== Polar metabolites in mouse liver compared with heart ==

Livers and hearts from the same untreated young adult mice of a mixed C57BL/6J;129/SvJ background were profiled for polar metabolites by hydrophilic interaction LC-MS. The liver hosts the urea cycle, with high arginase activity, and much of the body's methionine and one-carbon metabolism. The heart is a muscle that relies mostly on fatty acid oxidation.

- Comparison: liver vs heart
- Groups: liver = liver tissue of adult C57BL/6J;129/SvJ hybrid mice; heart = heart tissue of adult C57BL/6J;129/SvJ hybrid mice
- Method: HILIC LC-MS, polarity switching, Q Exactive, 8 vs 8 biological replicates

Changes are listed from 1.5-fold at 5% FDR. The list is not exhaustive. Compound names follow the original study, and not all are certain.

Of 200 compounds tested, 75 were higher and 68 lower in “liver” than in “heart”.

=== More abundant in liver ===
- Guanidinosuccinic acid  360-fold, 8/8 agree, q=4e-08
- Glutarylcarnitine  120-fold, 8/8 agree, q=1e-13
- N-Acetylglutamic acid  75-fold, 8/8 agree, q=4e-14
- Cystathionine  70-fold, 8/8 agree, q=2e-09
- Ophthalmic acid  50-fold, 8/8 agree, q=9e-11
- N-Acetylhistidine  47-fold, 8/8 agree, q=4e-14
- Sarcosine  46-fold, 8/8 agree, q=3e-10
- Glucuronic acid  34-fold, 8/8 agree, q=3e-12
- 5-Aminovaleric acid  34-fold, 8/8 agree, q=3e-15
- 4-Guanidinobutanoic acid  30-fold, 8/8 agree, q=5e-11
- S-Adenosylhomocysteine  25-fold, 8/8 agree, q=5e-12
- N-Acetylglutamine  25-fold, 8/8 agree, q=7e-12
- Gluconic acid  18-fold, 8/8 agree, q=6e-14
- Sedoheptulose 7-phosphate  15-fold, 8/8 agree, q=5e-12
- Aminoadipic acid  14-fold, 8/8 agree, q=5e-07
- Xanthurenic acid  12-fold, 8/8 agree, q=0.0001
- gamma-Glutamylvaline  11-fold, 8/8 agree, q=3e-09
- N6-Acetyllysine  10-fold, 8/8 agree, q=6e-11
- Glucose  9.6-fold, 8/8 agree, q=5e-13
- Ornithine  7.4-fold, 8/8 agree, q=4e-11
- Thiamine  7.2-fold, 8/8 agree, q=5e-11
- N-Acetylneuraminic acid  7.1-fold, 8/8 agree, q=4e-09
- Hexanoylglycine  6.4-fold, 8/8 agree, q=8e-08
- Glycerophosphocholine  5.7-fold, 8/8 agree, q=7e-12
- Glutathione disulfide  5.7-fold, 8/8 agree, q=1e-12
- Homocitrulline  5.6-fold, 8/8 agree, q=9e-08
- Betaine  5.5-fold, 8/8 agree, q=5e-13
- N-Acetylhexosamine  5.4-fold, 8/8 agree, q=7e-09
- Kynurenic acid  5.3-fold, 8/8 agree, q=0.0001
- Cysteinylglycine  4.5-fold, 8/8 agree, q=5e-12
- UMP  4.5-fold, 8/8 agree, q=1e-09
- UDP-glucose  4.4-fold, 8/8 agree, q=2e-10
- N-Acetylphenylalanine  4.4-fold, 8/8 agree, q=7e-09
- AICAR  4.1-fold, 8/8 agree, q=0.0001
- Uric acid  4.1-fold, 8/8 agree, q=1e-09
- gamma-Glutamylcysteine  4-fold, 8/8 agree, q=7e-09
- 4-Hydroxyphenylpyruvic acid  4-fold, 8/8 agree, q=0.0004
- gamma-Glutamylglycine  4-fold, 8/8 agree, q=0.0001
- Glutathione  3.8-fold, 8/8 agree, q=5e-13
- Ureidopropionic acid  3.6-fold, 8/8 agree, q=4e-05
- Glycerophosphoinositol  3.5-fold, 8/8 agree, q=6e-08
- 4-Hydroxyproline  3.4-fold, 8/8 agree, q=7e-09
- UDP-N-acetylglucosamine  3.3-fold, 8/8 agree, q=1e-09
- Raffinose  3.2-fold, 8/8 agree, q=0.0007
- N-Acetylarginine  3.2-fold, 8/8 agree, q=7e-05
- gamma-Glutamylphenylalanine  3.1-fold, 8/8 agree, q=4e-05
- Glucose 6-phosphate  2.9-fold, 8/8 agree, q=0.005
- Fructose 6-phosphate  2.9-fold, 8/8 agree, q=0.004
- Acetyl-CoA  2.7-fold, 8/8 agree, q=6e-06
- Glycerophosphoethanolamine  2.6-fold, 8/8 agree, q=8e-08
- Glycerophosphoglycerol  2.3-fold, 8/8 agree, q=1e-07
- Glycylglycine  2.3-fold, 8/8 agree, q=0.0002
- N-Acetylhexosamine phosphate  2.3-fold, 8/8 agree, q=3e-06
- GDP-glucose  2.3-fold, 8/8 agree, q=5e-07
- N-Acetylserine  2.2-fold, 8/8 agree, q=3e-06
- Glycine  2.1-fold, 8/8 agree, q=6e-08
- Hexanoylglutamine  2-fold, 8/8 agree, q=0.001
- N-Acetylmethionine  2-fold, 8/8 agree, q=0.0006
- Hexosamine phosphate  1.9-fold, 8/8 agree, q=0.0002
- CMP  1.9-fold, 8/8 agree, q=0.0004
- Argininosuccinic acid  1.9-fold, 8/8 agree, q=0.002
- N-Carbamoylaspartic acid  1.9-fold, 8/8 agree, q=0.003
- Phosphocholine  1.8-fold, 6/8 agree, q=0.02
- Pipecolic acid  1.8-fold, 8/8 agree, q=0.0002
- beta-Alanine  1.8-fold, 8/8 agree, q=3e-05
- Valine  1.8-fold, 8/8 agree, q=2e-06
- 4-Hydroxyphenyllactic acid  1.8-fold, 8/8 agree, q=0.0001
- Leucine  1.7-fold, 8/8 agree, q=1e-06
- GMP  1.7-fold, 8/8 agree, q=0.0003
- Histidine  1.7-fold, 8/8 agree, q=2e-06
- GDP-fucose  1.6-fold, 8/8 agree, q=0.0002
- Glycerol 3-phosphate  1.6-fold, 8/8 agree, q=0.0004
- N-Acetylasparagine  1.6-fold, 8/8 agree, q=0.002
- CoA  1.5-fold, 8/8 agree, q=8e-05
- 5'-Methylthioadenosine  1.5-fold, 7/8 agree, q=0.0007

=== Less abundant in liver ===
- CAR 16:2  52-fold, 8/8 agree, q=6e-10
- CAR 16:0;OH  50-fold, 8/8 agree, q=7e-12
- CAR 18:1;OH  33-fold, 8/8 agree, q=3e-11
- Arginine  32-fold, 8/8 agree, q=5e-13
- CAR 14:2  31-fold, 8/8 agree, q=2e-10
- CAR 18:2  26-fold, 8/8 agree, q=3e-10
- CAR 16:1;OH  24-fold, 8/8 agree, q=6e-11
- CAR 16:2;OH  23-fold, 8/8 agree, q=8e-08
- CAR 18:0  21-fold, 8/8 agree, q=2e-11
- Carnosine  20-fold, 8/8 agree, q=5e-10
- CAR 14:0  18-fold, 8/8 agree, q=3e-10
- CAR 14:1;OH  17-fold, 8/8 agree, q=7e-09
- CAR 16:0  17-fold, 8/8 agree, q=8e-11
- CAR 14:1  16-fold, 8/8 agree, q=6e-09
- Pantothenic acid  13-fold, 8/8 agree, q=5e-12
- Cytidine  13-fold, 8/8 agree, q=3e-10
- CAR 18:1  13-fold, 8/8 agree, q=5e-10
- CAR 16:1  12-fold, 8/8 agree, q=1e-08
- Succinylcarnitine or Methylmalonylcarnitine  12-fold, 8/8 agree, q=1e-11
- Adenylosuccinic acid  11-fold, 8/8 agree, q=3e-09
- Creatine  8.6-fold, 8/8 agree, q=4e-15
- CAR 4:0;OH  7.8-fold, 8/8 agree, q=1e-08
- Adenosine  6.8-fold, 8/8 agree, q=1e-12
- Citrulline  6.7-fold, 8/8 agree, q=8e-14
- Anserine  4.7-fold, 8/8 agree, q=2e-05
- N-Acetylaspartic acid  4.7-fold, 8/8 agree, q=0.0001
- CAR 3:0;DC  4.5-fold, 8/8 agree, q=4e-08
- Methionine  4.2-fold, 8/8 agree, q=1e-10
- N-Formylkynurenine  4.2-fold, 8/8 agree, q=5e-06
- Asparagine  3.7-fold, 8/8 agree, q=9e-12
- Aspartic acid  3.5-fold, 8/8 agree, q=2e-06
- GDP  3.4-fold, 8/8 agree, q=0.0004
- AMP  3-fold, 8/8 agree, q=3e-08
- Kynurenine  3-fold, 7/8 agree, q=0.009
- Methionine sulfoxide  2.8-fold, 8/8 agree, q=0.0002
- Adenine  2.8-fold, 8/8 agree, q=3e-09
- CAR 5:0;OH  2.7-fold, 8/8 agree, q=3e-08
- Uracil  2.6-fold, 8/8 agree, q=9e-08
- 2-Phosphoglyceric acid or 3-Phosphoglyceric acid  2.6-fold, 8/8 agree, q=0.0001
- CMP-N-acetylneuraminic acid  2.5-fold, 8/8 agree, q=6e-07
- Aconitic acid  2.4-fold, 8/8 agree, q=5e-06
- Glutamic acid  2.4-fold, 8/8 agree, q=3e-07
- CAR 2:0  2.3-fold, 8/8 agree, q=7e-09
- gamma-Glutamylglutamine  2.3-fold, 7/8 agree, q=0.0008
- 3-Hydroxytrimethyllysine  2.3-fold, 8/8 agree, q=1e-05
- Serine  2.3-fold, 8/8 agree, q=1e-07
- Dihydroxyacetone phosphate or Glyceraldehyde 3-phosphate  2.2-fold, 8/8 agree, q=1e-05
- Inosine  2.2-fold, 8/8 agree, q=0.001
- N6,N6,N6-Trimethyllysine  2.2-fold, 8/8 agree, q=1e-07
- gamma-Glutamylproline  2.1-fold, 8/8 agree, q=3e-05
- Deoxycarnitine  2.1-fold, 8/8 agree, q=4e-06
- Citric acid  2-fold, 8/8 agree, q=2e-07
- Glutamine  2-fold, 8/8 agree, q=2e-06
- ADP  2-fold, 8/8 agree, q=0.006
- Hypoxanthine  1.9-fold, 8/8 agree, q=0.0002
- N-Acetylaspartylglutamic acid  1.9-fold, 8/8 agree, q=4e-05
- CAR 4:0  1.7-fold, 8/8 agree, q=0.0002
- Choline  1.7-fold, 8/8 agree, q=0.0002
- Dimethylarginine  1.7-fold, 8/8 agree, q=5e-05
- ADP-ribose  1.7-fold, 7/8 agree, q=0.003
- Succinyladenosine  1.7-fold, 7/8 agree, q=0.02
- Lactic acid  1.7-fold, 8/8 agree, q=0.002
- CAR 5:0  1.6-fold, 7/8 agree, q=0.01
- 2-Oxoglutaric acid  1.6-fold, 8/8 agree, q=0.0006
- Uridine  1.6-fold, 8/8 agree, q=0.0001
- Pyroglutamic acid  1.6-fold, 8/8 agree, q=0.0001
- Hypotaurine  1.5-fold, 7/8 agree, q=0.04
- NAD+  1.5-fold, 8/8 agree, q=0.002

Arginine is far lower in liver, as expected from hepatic arginase, while N-acetylglutamic acid, guanidinosuccinic acid, cystathionine and sarcosine are much higher there. The muscle dipeptides carnosine and anserine, along with creatine and long-chain acylcarnitines, are higher in heart.